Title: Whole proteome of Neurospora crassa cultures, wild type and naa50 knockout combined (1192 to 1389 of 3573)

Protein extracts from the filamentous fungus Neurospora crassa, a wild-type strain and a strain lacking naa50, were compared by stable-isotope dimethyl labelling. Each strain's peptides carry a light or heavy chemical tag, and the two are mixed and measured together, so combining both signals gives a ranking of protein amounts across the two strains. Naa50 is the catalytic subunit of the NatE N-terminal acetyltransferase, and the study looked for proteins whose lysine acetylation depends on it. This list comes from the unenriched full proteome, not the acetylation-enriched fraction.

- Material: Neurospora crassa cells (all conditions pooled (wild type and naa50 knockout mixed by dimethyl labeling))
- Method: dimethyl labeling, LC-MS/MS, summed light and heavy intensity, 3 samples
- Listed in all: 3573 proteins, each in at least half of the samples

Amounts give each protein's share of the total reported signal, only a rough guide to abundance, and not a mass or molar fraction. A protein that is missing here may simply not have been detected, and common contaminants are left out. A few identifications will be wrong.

rank,gene,description,abundance (ppm),found_in
1192,acw-6,Anchored cell wall protein 6,89,3/3
1193,NCU09657,GYF domain-containing protein,89,3/3
1194,NCU09473,3-ketoacyl-acyl carrier protein reductase,88,3/3
1195,NCU04051,GCN20,88,3/3
1196,NCU04843,Uncharacterized protein,88,3/3
1197,NCU08485,WD repeat protein,88,3/3
1198,NCU08130,Uncharacterized protein,88,3/3
1199,mrpl4,Large ribosomal subunit protein uL29m,88,3/3
1200,ccg-14,Clock controlled protein CCG-14,88,3/3
1201,NCU08952,Translation regulator GCD7,88,3/3
1202,NCU00505,Small nuclear ribonucleoprotein Sm D1,88,3/3
1203,NCU05075,Mitochondrial tricarboxylate transporter,87,3/3
1204,NCU06355,Karyopherin,87,3/3
1205,stk-18,Histone acetylase complex subunit Paf400,87,3/3
1206,NCU06977,DUF1774-domain-containing protein,87,3/3
1207,NCU08499,GTPase-activating protein GYP5,87,3/3
1208,NCU06290,TENA_THI-4 domain-containing protein,87,3/3
1209,NCU03963,S-methyl-5'-thioadenosine phosphorylase,87,3/3
1210,NCU00476,UPF0023 family protein,86,3/3
1211,gh13-1,Alpha-amylase,86,3/3
1212,NCU03882,Tctex-1,86,3/3
1213,NCU00051,Uncharacterized protein,86,3/3
1214,NCU02481,Mitochondrial 2-methylisocitrate lyase,86,3/3
1215,mrpl7,Large ribosomal subunit protein uL5m,85,3/3
1216,NCU00260,Oxidoreductase,85,3/3
1217,npl4,Nuclear protein localization protein 4,85,3/3
1218,NCU02399,Uncharacterized protein,85,3/3
1219,tim9,Mitochondrial import inner membrane translocase subunit tim9,85,3/3
1220,NCU03995,Oligosaccharyl transferase subunit,85,3/3
1221,NCU06643,Oleate-induced peroxisomal protein,85,3/3
1222,msp-45,Mitochondrial escape protein 2,85,3/3
1223,NCU08903,Nop10 family nucleolar RNA-binding protein,84,3/3
1224,NCU01823,Two-component sensor protein histidine protein kinase,84,3/3
1225,gh38-1,Alpha-mannosidase,84,3/3
1226,NCU01633,Hexose transporter HXT13,84,3/3
1227,NCU10810,mRNA splicing protein,84,3/3
1228,fyv4,Small ribosomal subunit protein mS41,84,3/3
1229,end-3,Actin cytoskeleton-regulatory complex protein end-3,84,3/3
1230,NCU04287,Uncharacterized protein,83,3/3
1231,gch-1,GTP cyclohydrolase 1,83,3/3
1232,NCU02289,Ubiquitin-conjugating enzyme E2,83,3/3
1233,rsm26,Small ribosomal subunit protein mS42,83,3/3
1234,NCU06966,Rhodanese domain-containing protein,83,3/3
1235,NCU02563,Transcription elongation factor S-II,83,3/3
1236,NCU09442,DUF757 domain-containing protein,82,3/3
1237,NCU01865,F-box domain-containing protein,82,3/3
1238,NCU08944,N-acetyltransferase complex ARD1 subunit,82,3/3
1239,NCU04605,Calcofluor white hypersensitive protein,82,3/3
1240,NCU11357,Cell cycle control protein,82,3/3
1241,NCU06868,Sec23/Sec24 family protein,82,3/3
1242,NCU07320,Phosphatidylinositol transporter,82,3/3
1243,nic-6,nicotinate phosphoribosyltransferase,81,3/3
1244,stt4,Phosphatidylinositol 3-kinase 3,81,3/3
1245,NCU07814,DUF89 domain-containing protein,81,3/3
1246,lox,L-amino-acid oxidase,81,3/3
1247,NCU07962,CFEM domain-containing protein,81,3/3
1248,mia-40,Mitochondrial intermembrane space import and assembly protein 40,81,3/3
1249,NCU02634,RPN13_C domain-containing protein,81,3/3
1250,NCU00444,Transcription initiation factor TFIID subunit 14,80,3/3
1251,NCU08928,ATP-dependent RNA helicase DHX8,80,3/3
1252,NCU01612,Pre-mRNA splicing factor ATP-dependent RNA helicase PRP43,80,3/3
1253,NCU01444,Rheb small monomeric GTPase RhbA,80,3/3
1254,NCU08385,Protein phosphatase PP1 regulatory subunit sds22,80,3/3
1255,NCU09659,5-nucleotidase,79,3/3
1256,NCU03782,DNA-directed RNA polymerase II subunit RPB11,79,3/3
1257,arp-4,Actin-related protein 4,79,3/3
1258,NCU00162,L-type lectin-like domain-containing protein,79,3/3
1259,NCU07494,RRF domain-containing protein,79,3/3
1260,NCU01701,Ribitol kinase,79,3/3
1261,NCU01983,Tim44-like domain-containing protein,79,3/3
1262,mtp-2,Mitochondrial fission 1 protein,79,3/3
1263,NCU11370,6-phosphogluconate dehydrogenase 2,79,3/3
1264,NCU04483,"Sedoheptulose-1,7-bisphosphatase",79,3/3
1265,NCU01912,"Mannosyltransferase 1, variant",79,3/3
1266,acr-2,DNA-directed RNA polymerase I subunit RPA2,79,3/3
1267,NCU04059,TPR_MLP1_2 domain-containing protein,78,3/3
1268,NCU00549,Glutathione transferase omega-1,78,3/3
1269,NCU03366,G2/M phase checkpoint control protein Sum2,78,3/3
1270,NCU07020,Vacuolar protein sorting-associated protein vps17,78,3/3
1271,xdh-1,Xanthine dehydrogenase,78,3/3
1272,NCU09533,NAD binding Rossmann fold oxidoreductase,78,3/3
1273,rsm18,Small ribosomal subunit protein bS18m,78,3/3
1274,NCU08093,Uncharacterized protein,78,3/3
1275,NCU02560,Clavaminate synthase-like protein,78,3/3
1276,NCU00541,Uncharacterized protein,77,3/3
1277,NCU08397,OPT-domain-containing protein,77,3/3
1278,NCU04288,Poly(A)+ RNA export protein,77,3/3
1279,NCU02004,Phosphoserine phosphatase,77,3/3
1280,NCU04016,Phosphoglycerate mutase,77,3/3
1281,NCU02979,AMP deaminase,77,3/3
1282,NCU06781,"1,3-beta-glucanosyltransferase",77,3/3
1283,prm-3,Protein arginine methyltransferase RmtB,76,3/3
1284,tca-11,Succinate dehydrogenase cytochrome b560 subunit,76,3/3
1285,NCU03786,Serine/threonine-protein phosphatase 2A 56 kDa regulatory subunit,76,3/3
1286,rmt-1,Multifunctional methyltransferase subunit trm112,76,3/3
1287,NCU00695,FAS1 domain-containing protein,76,3/3
1288,hpo,Heterochromatin protein 1,76,3/3
1289,NCU00072,Uncharacterized protein,76,3/3
1290,NCU03028,Deubiquitination-protection protein dph1,76,3/3
1291,chs-1,Chitin synthase 1,76,3/3
1292,NCU08505,DUF866 domain-containing protein,76,3/3
1293,NCU06726,Nitrilase,76,3/3
1294,ppt-1,Serine/threonine-protein phosphatase,75,3/3
1295,NCU04228,Phytanoyl-CoA dioxygenase,75,3/3
1296,NCU05542,Xanthine phosphoribosyltransferase 1,75,3/3
1297,vps10,Vacuolar protein sorting/targeting protein 10,75,3/3
1298,vma-8,V-type proton ATPase subunit D,75,3/3
1299,gnn,Glycogenin,74,3/3
1300,utr4,Enolase-phosphatase E1,74,3/3
1301,NCU09209,Galactose oxidase,74,3/3
1302,NCU03357,"Ubiquitin conjugation factor E4, variant",74,3/3
1303,NCU04289,CTP_transf_like domain-containing protein,74,3/3
1304,NCU03778,Small nuclear ribonucleoprotein Sm D2,74,3/3
1305,NCU00169,Translocation complex component,74,3/3
1306,acw-2,Anchored cell wall protein 2,74,3/3
1307,NCU04039,GNAT family N-acetyltransferase,74,3/3
1308,mrp-10,Small ribosomal subunit protein uS10m,74,3/3
1309,NCU07851,Superoxide dismutase 1 copper chaperone,74,3/3
1310,NCU07895,LYC1 C-terminal domain-containing protein,73,3/3
1311,NCU09721,AP complex subunit beta,73,3/3
1312,dak-1,Dihydroxyacetone kinase 1,73,3/3
1313,NCU09332,Mannosyltransferase PMTI,73,3/3
1314,NCU04317,DUF431 domain-containing protein,73,3/3
1315,NCU07528,"tRNA pseudouridine synthase, variant",73,3/3
1316,NCU04115,Clathrin light chain,72,3/3
1317,NCU10715,Oxysterol binding protein,72,3/3
1318,NCU05708,Phenol 2-monooxygenase,72,3/3
1319,NCU04049,Uncharacterized protein,72,2/3
1320,uvs-5,GTPase FZO1,72,3/3
1321,NCU04232,Rho termination factor N-terminal domain-containing protein,72,3/3
1322,NCU04676,Glutathione S-transferase,72,3/3
1323,dbp-3,ATP-dependent RNA helicase dbp-3,71,3/3
1324,NCU07382,U6 snRNA-associated Sm-like protein LSm2,71,3/3
1325,NCU03717,Translation initiation factor 4E,71,3/3
1326,pro-1,Pyrroline-5-carboxylate reductase,71,3/3
1327,NCU02693,C-3 sterol dehydrogenase/C-4 decarboxylase,71,3/3
1328,chs-5,Chitin synthase C,71,3/3
1329,NCU09579,Retinol dehydrogenase 12,71,3/3
1330,erv-1,Endoplasmic reticulum vesicle protein 25,71,3/3
1331,NCU05309,Cut9 interacting protein Scn1,71,3/3
1332,NCU08380,Plasma membrane phosphatase required for sodium stress response,71,3/3
1333,pex14,Peroxisomal membrane anchor protein,70,3/3
1334,mdk-1,Cyclin-dependent protein kinase,70,3/3
1335,NCU00199,Nup188_C domain-containing protein,70,3/3
1336,vma-10,V-type proton ATPase subunit G,70,3/3
1337,ddi-1,DNA damage-inducible protein 1,70,3/3
1338,NCU07885,WD repeat containing protein 82,70,3/3
1339,mrpl6,Large ribosomal subunit protein uL6m,69,3/3
1340,mrp21,Small ribosomal subunit protein bS21m,69,3/3
1341,nuo-10.5,NADH-ubiquinone oxidoreductase 10.5 kDa subunit,69,3/3
1342,NCU06941,Prefoldin subunit 6,69,3/3
1343,ro-4,Actin-like protein,69,3/3
1344,NCU02742,Uncharacterized protein,69,3/3
1345,NCU09696,Signal recognition particle 54 kDa protein,69,3/3
1346,NCU05959,Vesicle transport V-SNARE protein VTI1,69,3/3
1347,NCU01515,DNA-directed RNA polymerase II polypeptide,69,3/3
1348,drh-15,"ATP-dependent RNA helicase mrh4, mitochondrial",69,3/3
1349,NCU05620,Proteasome activator subunit 4,69,3/3
1350,erb1,Ribosome biogenesis protein erb1,68,3/3
1351,NCU00209,Nuclear pore complex protein An-Nup82,68,3/3
1352,mrpl25,Large ribosomal subunit protein mL59,68,3/3
1353,NCU06876,Adenosine 5-monophosphoramidase,68,3/3
1354,NCU10927,Signal recognition particle subunit SRP68,68,3/3
1355,NCU01997,ABC transporter,68,3/3
1356,NCU03610,NEDD8-conjugating enzyme UBC12,68,3/3
1357,NCU05516,Biotin apo-protein ligase,68,3/3
1358,NCU06333,Translocation protein SEC62,68,3/3
1359,NCU05196,Mitochondrial DnaJ chaperone,68,3/3
1360,NCU03226,Y14 protein,67,3/3
1361,NCU00920,Isoleucyl-tRNA synthetase,67,3/3
1362,NCU05517,Mitochondrial genome maintenance protein MGM101,67,3/3
1363,cox-1,Cytochrome c oxidase subunit 1,67,3/3
1364,NCU08955,UBX domain-containing protein,67,3/3
1365,nuo-12.3,"NADH-ubiquinone oxidoreductase 12 kDa subunit, mitochondrial",67,3/3
1366,NCU06284,Vacuolar protein sorting-associated protein 35,67,3/3
1367,spe-2,S-adenosylmethionine decarboxylase,66,3/3
1368,NCU08671,Phosphomevalonate kinase,66,3/3
1369,thi-4,Thiamine-4,66,3/3
1370,met-2,Cystathionine beta-lyase,66,3/3
1371,NCU05254,Ribose-phosphate pyrophosphokinase,66,3/3
1372,NCU00964,MMS19 nucleotide excision repair protein,66,3/3
1373,NCU08939,Mannan polymerase II complex ANP1 subunit,65,3/3
1374,NCU06989,Senescence domain-containing protein,65,3/3
1375,NCU02055,Uridine nucleosidase Urh1,65,3/3
1376,NCU02264,"Prefoldin subunit 3, variant",65,3/3
1377,NCU09403,NmrA family protein,65,3/3
1378,NCU04350,Chitin synthase 6,65,3/3
1379,NCU06832,Kinesin,65,3/3
1380,trp-4,Anthranilate phosphoribosyltransferase,65,3/3
1381,NCU11395,S-(Hydroxymethyl)glutathione dehydrogenase,65,3/3
1382,oct-1,Mitochondrial intermediate peptidase,65,3/3
1383,img1,Large ribosomal subunit protein bL19m,65,3/3
1384,NCU04129,Gamma-tocopherol methyltransferase,64,3/3
1385,stk-52,Serine/threonine-protein kinase RIO1,64,3/3
1386,NCU02604,WD_REPEATS_REGION domain-containing protein,64,3/3
1387,NCU02511,tRNA (Cytosine-5-)-methyltransferase NCL1,64,3/3
1388,NCU05841,UMTA,64,3/3
1389,NCU01704,NADP:D-xylose dehydrogenase,64,3/3